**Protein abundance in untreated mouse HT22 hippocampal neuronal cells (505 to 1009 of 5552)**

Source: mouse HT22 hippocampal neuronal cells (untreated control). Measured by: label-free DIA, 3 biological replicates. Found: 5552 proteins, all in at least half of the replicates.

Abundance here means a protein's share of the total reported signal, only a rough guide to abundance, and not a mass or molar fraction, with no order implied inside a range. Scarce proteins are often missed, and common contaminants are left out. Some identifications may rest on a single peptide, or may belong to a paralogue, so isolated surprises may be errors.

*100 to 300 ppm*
symbol	name
Abce1	ATP-binding cassette sub-family E member 1
Abcf2	ATP-binding cassette sub-family F member 2
Abracl	Costars family protein ABRACL
Acaa2	3-ketoacyl-CoA thiolase, mitochondrial
Acot1	Acyl-coenzyme A thioesterase 1
Acot13	Acyl-coenzyme A thioesterase 13
Acta1	Actin, alpha skeletal muscle
Actbl2	Beta-actin-like protein 2
Actr2	Actin-related protein 2
Actr3	Actin-related protein 3
Adk	Adenosine kinase
Adss2	Adenylosuccinate synthetase isozyme 2
Ahcyl1	S-adenosylhomocysteine hydrolase-like protein 1
Ahsa1	Activator of 90 kDa heat shock protein ATPase homolog 1
Aifm1	Apoptosis-inducing factor 1, mitochondrial
Ak1	Adenylate kinase isoenzyme 1
Ak3	GTP:AMP phosphotransferase AK3, mitochondrial
Alad	Delta-aminolevulinic acid dehydratase
Aldh3a2	Aldehyde dehydrogenase family 3 member A2
Alg5	Dolichyl-phosphate beta-glucosyltransferase
Alyref	THO complex subunit 4
Alyref2	Aly/REF export factor 2
Ano10	Anoctamin-10
Anp32a	Acidic leucine-rich nuclear phosphoprotein 32 family member A
Anxa6	Annexin A6
Ap1b1	AP-1 complex subunit beta-1
Ap2a1	AP-2 complex subunit alpha-1
Ap2a2	AP-2 complex subunit alpha-2
Ap2b1	AP-2 complex subunit beta
Ap2m1	AP-2 complex subunit mu
Ap2s1	AP-2 complex subunit sigma
Apex1	DNA repair nuclease/redox regulator APEX1
Api5	Apoptosis inhibitor 5
Apoo	MICOS complex subunit Mic26
Arcn1	Coatomer subunit delta
Arl8a	ADP-ribosylation factor-like protein 8A
Arpc2	Actin-related protein 2/3 complex subunit 2
Arpc4	Actin-related protein 2/3 complex subunit 4
Arsb	Arylsulfatase B
Asah1	Acid ceramidase
Asph	Aspartyl/asparaginyl beta-hydroxylase
Atp2b1	Plasma membrane calcium-transporting ATPase 1
Atp5if1	ATPase inhibitor, mitochondrial
Atp5mk	ATP synthase F(0) complex subunit k, mitochondrial
Atp6v1a	V-type proton ATPase catalytic subunit A
Atp6v1b2	V-type proton ATPase subunit B, brain isoform
Atp6v1c1	V-type proton ATPase subunit C 1
Atxn10	Ataxin-10
Bag6	Large proline-rich protein BAG6
Basp1	Brain acid soluble protein 1
Bcap31	B-cell receptor-associated protein 31
Blmh	Bleomycin hydrolase
Blvrb	Flavin reductase (NADPH)
Bri3bp	BRI3-binding protein
Btf3l4	Transcription factor BTF3 homolog 4
Bub3	Mitotic checkpoint protein BUB3
Bzw1	eIF5-mimic protein 2
C3	Complement C3
Ca13	Carbonic anhydrase 13
Cacybp	Calcyclin-binding protein
Cad	Multifunctional protein CAD
Camk2d	Calcium/calmodulin-dependent protein kinase type II subunit delta
Cand1	Cullin-associated NEDD8-dissociated protein 1
Capn2	Calpain-2 catalytic subunit
Capza1	F-actin-capping protein subunit alpha-1
Capza2	F-actin-capping protein subunit alpha-2
Capzb	F-actin-capping protein subunit beta
Casp3	Caspase-3
Cat	Catalase
Cav1	Caveolin-1
Cbr2	Carbonyl reductase [NADPH] 2
Cbx1	Chromobox protein homolog 1
Cbx3	Chromobox protein homolog 3
Cdc37	Hsp90 co-chaperone Cdc37
Cdc42	Cell division control protein 42 homolog
Cfl2	Cofilin-2
Clpp	ATP-dependent Clp protease proteolytic subunit, mitochondrial
Clptm1	Putative lipid scramblase CLPTM1
Clta	Clathrin light chain A
Cmpk1	UMP-CMP kinase
Cndp2	Cytosolic non-specific dipeptidase
Cnih4	Protein cornichon homolog 4
Cnn2	Calponin-2
Colgalt1	Procollagen galactosyltransferase 1
Comt	Catechol O-methyltransferase
Copa	Coatomer subunit alpha
Copb2	Coatomer subunit beta'
Cops4	COP9 signalosome complex subunit 4
Copz1	Coatomer subunit zeta-1
Cox6b1	Cytochrome c oxidase subunit 6B1
Cox6c	Cytochrome c oxidase subunit 6C
Cpox	Oxygen-dependent coproporphyrinogen-III oxidase, mitochondrial
Cpt2	Carnitine O-palmitoyltransferase 2, mitochondrial
Crebrf	CREB3 regulatory factor
Cse1l	Exportin-2
Csnk2a2	Casein kinase II subunit alpha'
Ctps1	CTP synthase 1
Cyb5a	Cytochrome b5
Cyc1	Cytochrome c1, heme protein, mitochondrial
Cyp26b1	Cytochrome P450 26B1
Dbnl	Drebrin-like protein
Dbt	Lipoamide acyltransferase component of branched-chain alpha-keto acid dehydrogenase complex, mitochondrial
Dclk1	Serine/threonine-protein kinase DCLK1
Dctn2	Dynactin subunit 2
Ddb1	DNA damage-binding protein 1
Ddost	Dolichyl-diphosphooligosaccharide--protein glycosyltransferase 48 kDa subunit
Ddt	D-dopachrome decarboxylase
Ddx1	ATP-dependent RNA helicase DDX1
Ddx17	Probable ATP-dependent RNA helicase DDX17
Ddx21	Nucleolar RNA helicase 2
Ddx39a	ATP-dependent RNA helicase DDX39A
Dek	Protein DEK
Dhfr	Dihydrofolate reductase
Dhx15	ATP-dependent RNA helicase DHX15
Dnaja2	DnaJ homolog subfamily A member 2
Dnajc10	DnaJ homolog subfamily C member 10
Dnpep	Aspartyl aminopeptidase
Dpm1	Dolichol-phosphate mannosyltransferase subunit 1
Dpy30	Protein dpy-30 homolog
Ebp	3-beta-hydroxysteroid-Delta(8),Delta(7)-isomerase
Ech1	Delta(3,5)-Delta(2,4)-dienoyl-CoA isomerase, mitochondrial
Ecpas	Proteasome adapter and scaffold protein ECM29
Eftud2	116 kDa U5 small nuclear ribonucleoprotein component
Ehd1	EH domain-containing protein 1
Ehd2	EH domain-containing protein 2
Ehd3	EH domain-containing protein 3
Ehd4	EH domain-containing protein 4
Eif1b	Eukaryotic translation initiation factor 1b
Eif2s1	Eukaryotic translation initiation factor 2 subunit 1
Eif2s3x	Eukaryotic translation initiation factor 2 subunit 3, X-linked
Eif3a	Eukaryotic translation initiation factor 3 subunit A
Eif3b	Eukaryotic translation initiation factor 3 subunit B
Eif3c	Eukaryotic translation initiation factor 3 subunit C
Eif3d	Eukaryotic translation initiation factor 3 subunit D
Eif3e	Eukaryotic translation initiation factor 3 subunit E
Eif3f	Eukaryotic translation initiation factor 3 subunit F
Eif3i	Eukaryotic translation initiation factor 3 subunit I
Eif3k	Eukaryotic translation initiation factor 3 subunit K
Eif3l	Eukaryotic translation initiation factor 3 subunit L
Eif5a	Eukaryotic translation initiation factor 5A-1
Eif6	Eukaryotic translation initiation factor 6
Emc1	ER membrane protein complex subunit 1
Emc3	ER membrane protein complex subunit 3
Emc6	ER membrane protein complex subunit 6
Emc7	Endoplasmic reticulum membrane protein complex subunit 7
Emc8	ER membrane protein complex subunit 8
Epb41l2	Band 4.1-like protein 2
Eprs1	Bifunctional glutamate/proline--tRNA ligase
Erap1	Endoplasmic reticulum aminopeptidase 1
Erlin1	Erlin-1
Erlin2	Erlin-2
Ermp1	Endoplasmic reticulum metallopeptidase 1
Ero1a	ERO1-like protein alpha
Erp29	Endoplasmic reticulum resident protein 29
Etfdh	Electron transfer flavoprotein-ubiquinone oxidoreductase, mitochondrial
Ethe1	Persulfide dioxygenase ETHE1, mitochondrial
Far1	Fatty acyl-CoA reductase 1
Fbl	rRNA 2'-O-methyltransferase fibrillarin
Fdxr	NADPH:adrenodoxin oxidoreductase, mitochondrial
Fen1	Flap endonuclease 1
Fis1	Mitochondrial fission 1 protein
Fkbp11	Peptidyl-prolyl cis-trans isomerase FKBP11
Fkbp2	Peptidyl-prolyl cis-trans isomerase FKBP2
Fkbp3	Peptidyl-prolyl cis-trans isomerase FKBP3
Fkbp4	Peptidyl-prolyl cis-trans isomerase FKBP4
Fn1	Fibronectin
Ftl1	Ferritin light chain 1
Fubp1	Far upstream element-binding protein 1
Fundc2	FUN14 domain-containing protein 2
G3bp1	Ras GTPase-activating protein-binding protein 1
G6pdx	Glucose-6-phosphate 1-dehydrogenase X
Galk1	Galactokinase
Gart	Trifunctional purine biosynthetic protein adenosine-3
Gba1	Lysosomal acid glucosylceramidase
Gcat	2-amino-3-ketobutyrate coenzyme A ligase, mitochondrial
Gclm	Glutamate--cysteine ligase regulatory subunit
Gcn1	Stalled ribosome sensor GCN1
Gdi1	Rab GDP dissociation inhibitor alpha
Get3	ATPase GET3
Gfm1	Elongation factor G, mitochondrial
Glg1	Golgi apparatus protein 1
Glmp	Glycosylated lysosomal membrane protein
Glo1	Lactoylglutathione lyase
Glod4	Glyoxalase domain-containing protein 4
Glrx3	Glutaredoxin-3
Gls	Glutaminase kidney isoform, mitochondrial
Gmds	GDP-mannose 4,6 dehydratase
Gmps	GMP synthase [glutamine-hydrolyzing]
Gnaq	Guanine nucleotide-binding protein G(q) subunit alpha
Golt1b	Vesicle transport protein GOT1B
Gon4l	GON-4-like protein
Got1	Aspartate aminotransferase, cytoplasmic
Grpel1	GrpE protein homolog 1, mitochondrial
Gsta4	Glutathione S-transferase A4
Gstm1	Glutathione S-transferase Mu 1
Gyg1	Glycogenin-1
H2ac21	Histone H2A type 2-B
H2az1	Histone H2A.Z
Hdac1	Histone deacetylase 1
Hdac10	Polyamine deacetylase HDAC10
Hdgf	Hepatoma-derived growth factor
Hdgfl3	Hepatoma-derived growth factor-related protein 3
Hdlbp	Vigilin
Hexb	Beta-hexosaminidase subunit beta
Hibch	3-hydroxyisobutyryl-CoA hydrolase, mitochondrial
Hk1	Hexokinase-1
Hnrnpdl	Heterogeneous nuclear ribonucleoprotein D-like
Hnrnpll	Heterogeneous nuclear ribonucleoprotein L-like
Hprt1	Hypoxanthine-guanine phosphoribosyltransferase
Hsd17b4	Peroxisomal multifunctional enzyme type 2
Hspa1b	Heat shock 70 kDa protein 1B
Hspa1l	Heat shock 70 kDa protein 1-like
Hspa4l	Heat shock 70 kDa protein 4L
Hspg2	Basement membrane-specific heparan sulfate proteoglycan core protein
Hsph1	Heat shock protein 105 kDa
Huwe1	E3 ubiquitin-protein ligase HUWE1
Iap	IgE-binding protein
Iars2	Isoleucine--tRNA ligase, mitochondrial
Idh1	Isocitrate dehydrogenase [NADP] cytoplasmic
Ifit1	Antiviral innate immune response effector IFIT1
Ifitm3	Interferon-induced transmembrane protein 3
Ift57	Intraflagellar transport protein 57 homolog
Igf2bp3	Insulin-like growth factor 2 mRNA-binding protein 3
Ilf2	Interleukin enhancer-binding factor 2
Ilf3	Interleukin enhancer-binding factor 3
Ilk	Scaffold protein ILK
Impa1	Inositol monophosphatase 1
Impdh2	Inosine-5'-monophosphate dehydrogenase 2
Ipo5	Importin-5
Ipo7	Importin-7
Ipo9	Importin-9
Irgm1	Immunity-related GTPase family M protein 1
Isg15	Ubiquitin-like protein ISG15
Itga5	Integrin alpha-5
Jagn1	Protein jagunal homolog 1
Kars1	Lysine--tRNA ligase
Khdrbs1	KH domain-containing, RNA-binding, signal transduction-associated protein 1
Kpna2	Importin subunit alpha-1
Kpna3	Importin subunit alpha-4
Lag3	Lymphocyte activation gene 3 protein
Lamtor3	Ragulator complex protein LAMTOR3
Lap3	Cytosol aminopeptidase
Lars1	Leucine--tRNA ligase, cytoplasmic
Lasp1	LIM and SH3 domain protein 1
Ldhb	L-lactate dehydrogenase B chain
Lig1	DNA ligase 1
Lnpep	Leucyl-cystinyl aminopeptidase
Lrp1	Prolow-density lipoprotein receptor-related protein 1
Lrpap1	Alpha-2-macroglobulin receptor-associated protein
Lsm5	U6 snRNA-associated Sm-like protein LSm5
Lsm8	U6 snRNA-associated Sm-like protein LSm8
Lta4h	Leukotriene A-4 hydrolase
M6pr	Cation-dependent mannose-6-phosphate receptor
Mad2l1	Mitotic spindle assembly checkpoint protein MAD2A
Man2b2	Epididymis-specific alpha-mannosidase
Manf	Mesencephalic astrocyte-derived neurotrophic factor
Map4	Microtubule-associated protein 4
Mapk1	Mitogen-activated protein kinase 1
Mapk15	Mitogen-activated protein kinase 15
Mapre1	Microtubule-associated protein RP/EB family member 1
Mat2a	S-adenosylmethionine synthase isoform type-2
Matr3	Matrin-3
Me2	NAD-dependent malic enzyme, mitochondrial
Mesd	LRP chaperone MESD
Mfge8	Lactadherin
Mfsd10	Major facilitator superfamily domain-containing protein 10
Mgst1	Microsomal glutathione S-transferase 1
Micos13	MICOS complex subunit MIC13
Mipol1	Mirror-image polydactyly gene 1 protein homolog
Mmp14	Matrix metalloproteinase-14
Mmut	Methylmalonyl-CoA mutase, mitochondrial
Mogs	Mannosyl-oligosaccharide glucosidase
Mospd2	Motile sperm domain-containing protein 2
Mpp1	55 kDa erythrocyte membrane protein
Mpv17	Mitochondrial inner membrane protein Mpv17
Mrpl12	Large ribosomal subunit protein bL12m
Mrpl17	Large ribosomal subunit protein bL17m
Mrps15	Small ribosomal subunit protein uS15m
Mrps22	Small ribosomal subunit protein mS22
Msh2	DNA mismatch repair protein Msh2
Mt-Cyb	Cytochrome b
Mthfd1	C-1-tetrahydrofolate synthase, cytoplasmic
Mvp	Major vault protein
Myadm	Myeloid-associated differentiation marker
Myh10	Myosin-10
Naa15	N-alpha-acetyltransferase 15, NatA auxiliary subunit
Nans	N-acetylneuraminate-9-phosphate synthase
Napa	Alpha-soluble NSF attachment protein
Naprt	Nicotinate phosphoribosyltransferase
Nars1	Asparagine--tRNA ligase, cytoplasmic
Nasp	Nuclear autoantigenic sperm protein
Naxe	NAD(P)H-hydrate epimerase
Ncam1	Neural cell adhesion molecule 1
Ncstn	Nicastrin
Ndufa13	NADH dehydrogenase [ubiquinone] 1 alpha subcomplex subunit 13
Ndufa4	Cytochrome c oxidase subunit NDUFA4
Ndufa9	NADH dehydrogenase [ubiquinone] 1 alpha subcomplex subunit 9, mitochondrial
Ndufab1	Acyl carrier protein, mitochondrial
Ndufaf6	NADH dehydrogenase (ubiquinone) complex I, assembly factor 6
Ndufb3	NADH dehydrogenase [ubiquinone] 1 beta subcomplex subunit 3
Ndufb5	NADH dehydrogenase [ubiquinone] 1 beta subcomplex subunit 5, mitochondrial
Ndufb8	NADH dehydrogenase [ubiquinone] 1 beta subcomplex subunit 8, mitochondrial
Ndufs2	NADH dehydrogenase [ubiquinone] iron-sulfur protein 2, mitochondrial
Ndufs3	NADH dehydrogenase [ubiquinone] iron-sulfur protein 3, mitochondrial
Ndufv1	NADH dehydrogenase [ubiquinone] flavoprotein 1, mitochondrial
Ndufv2	NADH dehydrogenase [ubiquinone] flavoprotein 2, mitochondrial
Nipsnap1	Protein NipSnap homolog 1
Nipsnap2	Protein NipSnap homolog 2
Nomo1	BOS complex subunit NOMO1
Nop56	Nucleolar protein 56
Nop58	Nucleolar protein 58
Npepps	Puromycin-sensitive aminopeptidase
Nptn	Neuroplastin
Nqo1	NAD(P)H dehydrogenase [quinone] 1
Nsdhl	Sterol-4-alpha-carboxylate 3-dehydrogenase, decarboxylating
Nsf	Vesicle-fusing ATPase
Nsfl1c	NSFL1 cofactor p47
Nucb1	Nucleobindin-1
Nudc	Nuclear migration protein nudC
Ociad1	OCIA domain-containing protein 1
Ola1	Obg-like ATPase 1
P4ha1	Prolyl 4-hydroxylase subunit alpha-1
Parp1	Poly [ADP-ribose] polymerase 1
Pc	Pyruvate carboxylase, mitochondrial
Pcolce	Procollagen C-endopeptidase enhancer 1
Pcyox1	Prenylcysteine oxidase 1
Pdcd6ip	Programmed cell death 6-interacting protein
Pdia5	Protein disulfide-isomerase A5
Pdlim1	PDZ and LIM domain protein 1
Pdlim5	PDZ and LIM domain protein 5
Pfkl	ATP-dependent 6-phosphofructokinase, liver type
Pgls	6-phosphogluconolactonase
Pgm1	Phosphoglucomutase-1
Pgrmc2	Membrane-associated progesterone receptor component 2
Pir	Pirin
Plaa	Phospholipase A-2-activating protein
Plbd2	Putative phospholipase B-like 2
Plec	Plectin
Plgrkt	Plasminogen receptor (KT)
Plod3	Multifunctional procollagen lysine hydroxylase and glycosyltransferase LH3
Plppr3	Phospholipid phosphatase-related protein type 3
Pls3	Plastin-3
Pmpcb	Mitochondrial-processing peptidase subunit beta
Pnp	Purine nucleoside phosphorylase
Pnpt1	Polyribonucleotide nucleotidyltransferase 1, mitochondrial
Ppid	Peptidyl-prolyl cis-trans isomerase D
Prkacb	cAMP-dependent protein kinase catalytic subunit beta
Prpf19	Pre-mRNA-processing factor 19
Prpf8	Pre-mRNA-processing-splicing factor 8
Psma2	Proteasome subunit alpha type-2
Psma3	Proteasome subunit alpha type-3
Psmb2	Proteasome subunit beta type-2
Psmb4	Proteasome subunit beta type-4
Psmc1	26S proteasome regulatory subunit 4
Psmc2	26S proteasome regulatory subunit 7
Psmc4	26S proteasome regulatory subunit 6B
Psmc5	26S proteasome regulatory subunit 8
Psmc6	26S proteasome regulatory subunit 10B
Psmd1	26S proteasome non-ATPase regulatory subunit 1
Psmd11	26S proteasome non-ATPase regulatory subunit 11
Psmd13	26S proteasome non-ATPase regulatory subunit 13
Psmd2	26S proteasome non-ATPase regulatory subunit 2
Psmd3	26S proteasome non-ATPase regulatory subunit 3
Psmd6	26S proteasome non-ATPase regulatory subunit 6
Psmd7	26S proteasome non-ATPase regulatory subunit 7
Psme1	Proteasome activator complex subunit 1
Psme2	Proteasome activator complex subunit 2
Ptges3	Prostaglandin E synthase 3
Ptgis	Prostacyclin synthase
Ptgr1	Prostaglandin reductase 1
Ptgs1	Prostaglandin G/H synthase 1
Ptrh2	Peptidyl-tRNA hydrolase 2, mitochondrial
Pttg1ip	Pituitary tumor-transforming gene 1 protein-interacting protein
Puf60	Poly(U)-binding-splicing factor PUF60
Pycr2	Pyrroline-5-carboxylate reductase 2
Rab11b	Ras-related protein Rab-11B
Rab13	Ras-related protein Rab-13
Rab14	Ras-related protein Rab-14
Rab1b	Ras-related protein Rab-1B
Rab6a	Ras-related protein Rab-6A
Rap2b	Ras-related protein Rap-2b
Rars1	Arginine--tRNA ligase, cytoplasmic
Rbm39	RNA-binding protein 39
Rbm8a	RNA-binding protein 8A
Rbmxl1	RNA binding motif protein, X-linked-like-1
Rcc2	Protein RCC2
Rcn3	Reticulocalbin-3
Rfc3	Replication factor C subunit 3
Rida	2-iminobutanoate/2-iminopropanoate deaminase
Rpa1	Replication protein A 70 kDa DNA-binding subunit
Rpl10l	Large ribosomal subunit protein uL16-like
Rpl14	Large ribosomal subunit protein eL14
Rpl18a	Large ribosomal subunit protein eL20
Rpl24	Large ribosomal subunit protein eL24
Rpl28	Large ribosomal subunit protein eL28
Rpl3	Large ribosomal subunit protein uL3
Rpl32	Large ribosomal subunit protein eL32
Rpl34	Large ribosomal subunit protein eL34
Rpl35a	Large ribosomal subunit protein eL33
Rpl36	Large ribosomal subunit protein eL36
Rpl37a	Large ribosomal subunit protein eL43
Rpl38	Large ribosomal subunit protein eL38
Rpl8	Large ribosomal subunit protein uL2
Rps11	Small ribosomal subunit protein uS17
Rps15	Small ribosomal subunit protein uS19
Rps23	Small ribosomal subunit protein uS12
Rps24	Small ribosomal subunit protein eS24
Rsu1	Ras suppressor protein 1
Rtcb	RNA-splicing ligase RtcB homolog
Ruvbl1	RuvB-like 1
Ruvbl2	RuvB-like 2
Sacm1l	Phosphatidylinositol-3-phosphatase SAC1
Samhd1	Deoxynucleoside triphosphate triphosphohydrolase SAMHD1
Samm50	Sorting and assembly machinery component 50 homolog
Scarb2	Lysosome membrane protein 2
Scp2	Sterol carrier protein 2
Sdhc	Succinate dehydrogenase cytochrome b560 subunit, mitochondrial
Sec11a	Signal peptidase complex catalytic subunit SEC11A
Sec13	Protein SEC13 homolog
Sec22b	Vesicle-trafficking protein SEC22b
Sec23b	Protein transport protein Sec23B
Sec31a	Protein transport protein Sec31A
Sec61b	Protein transport protein Sec61 subunit beta
Selenoi	Ethanolaminephosphotransferase 1
Septin11	Septin-11
Septin7	Septin-7
Serbp1	SERPINE1 mRNA-binding protein 1
Sf3b1	Splicing factor 3B subunit 1
Sf3b3	Splicing factor 3B subunit 3
Sfn	14-3-3 protein sigma
Sgpl1	Sphingosine-1-phosphate lyase 1
Sh3bgrl	Adapter Sh3bgrl
Slc25a12	Electrogenic aspartate/glutamate antiporter SLC25A12, mitochondrial
Slc25a13	Electrogenic aspartate/glutamate antiporter SLC25A13, mitochondrial
Slc25a24	Mitochondrial adenyl nucleotide antiporter SLC25A24
Smarca5	SWI/SNF-related matrix-associated actin-dependent regulator of chromatin subfamily A member 5
Smarcc1	SWI/SNF complex subunit SMARCC1
Smc2	Structural maintenance of chromosomes protein 2
Snrnp200	U5 small nuclear ribonucleoprotein 200 kDa helicase
Snrnp70	U1 small nuclear ribonucleoprotein 70 kDa
Snrpa	U1 small nuclear ribonucleoprotein A
Snrpb	Small nuclear ribonucleoprotein-associated protein B
Snrpd1	Small nuclear ribonucleoprotein Sm D1
Snrpg	Small nuclear ribonucleoprotein G
Snu13	NHP2-like protein 1
Snx3	Sorting nexin-3
Spcs2	Signal peptidase complex subunit 2
Sptan1	Spectrin alpha chain, non-erythrocytic 1
Sqor	Sulfide:quinone oxidoreductase, mitochondrial
Srp14	Signal recognition particle 14 kDa protein
Srprb	Signal recognition particle receptor subunit beta
Srsf7	Serine/arginine-rich splicing factor 7
Ssrp1	FACT complex subunit SSRP1
Strap	Serine-threonine kinase receptor-associated protein
Sub1	Activated RNA polymerase II transcriptional coactivator p15
Sucla2	Succinate--CoA ligase [ADP-forming] subunit beta, mitochondrial
Supt16h	FACT complex subunit SPT16
Syncrip	Heterogeneous nuclear ribonucleoprotein Q
Syne1	Nesprin-1
Tax1bp3	Tax1-binding protein 3
Tbl2	Transducin beta-like protein 2
Tcea1	Transcription elongation factor A protein 1
Tecr	Very-long-chain enoyl-CoA reductase
Tgtp2	T-cell-specific guanine nucleotide triphosphate-binding protein 2
Timm44	Mitochondrial import inner membrane translocase subunit TIM44
Timm50	Mitochondrial import inner membrane translocase subunit TIM50
Tln1	Talin-1
Tm9sf3	Transmembrane 9 superfamily member 3
Tm9sf4	Transmembrane 9 superfamily member 4
Tmed9	Transmembrane emp24 domain-containing protein 9
Tmem109	Voltage-gated monoatomic cation channel TMEM109
Tmem176b	Transmembrane protein 176B
Tmx1	Thioredoxin-related transmembrane protein 1
Tmx3	Protein disulfide-isomerase TMX3
Tnpo1	Transportin-1
Tonsl	Tonsoku-like protein
Tor1aip1	Torsin-1A-interacting protein 1
Trmt112	Multifunctional methyltransferase subunit TRM112-like protein
Tsfm	Elongation factor Ts, mitochondrial
Twf1	Twinfilin-1
Txnl1	Thioredoxin-like protein 1
Txnrd1	Thioredoxin reductase 1, cytoplasmic
Uba2	SUMO-activating enzyme subunit 2
Ube2l3	Ubiquitin-conjugating enzyme E2 L3
Ubqln1	Ubiquilin-1
Ubqln2	Ubiquilin-2
Ubtf	Nucleolar transcription factor 1
Ubxn1	UBX domain-containing protein 1
Ugt1a6	UDP-glucuronosyltransferase 1A6
Umps	Uridine 5'-monophosphate synthase
Upf1	Regulator of nonsense transcripts 1
Uqcr10	Cytochrome b-c1 complex subunit 9
Usp15	Ubiquitin carboxyl-terminal hydrolase 15
Usp5	Ubiquitin carboxyl-terminal hydrolase 5
Vapa	Vesicle-associated membrane protein-associated protein A
Vars1	Valine--tRNA ligase
Vps26a	Vacuolar protein sorting-associated protein 26A
Wars1	Tryptophan--tRNA ligase, cytoplasmic
Wdr1	WD repeat-containing protein 1
Xpnpep1	Xaa-Pro aminopeptidase 1
Xpo1	Exportin-1
Ybx1	Y-box-binding protein 1
Ybx3	Y-box-binding protein 3
Zmpste24	CAAX prenyl protease 1 homolog
Znf207	BUB3-interacting and GLEBS motif-containing protein ZNF207